LRRC59 – Leucine rich repeat containing 59, Chlorocebus sabaeus [A0A0D9QZD3]

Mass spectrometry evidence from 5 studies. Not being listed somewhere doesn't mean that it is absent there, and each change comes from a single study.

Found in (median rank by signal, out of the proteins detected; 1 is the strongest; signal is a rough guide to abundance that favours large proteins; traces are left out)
  COS-7 cells  no. 200 of 7900 (1 study)
  Vero E6 cells  no. 300 of 5100 (2 studies, 100 to 510)
  Vero E6 cells (Chlorocebus sabaeus with Severe acute respiratory syndrome coronavirus 2)  no. 510 of 4300 (4 studies, 130 to 740)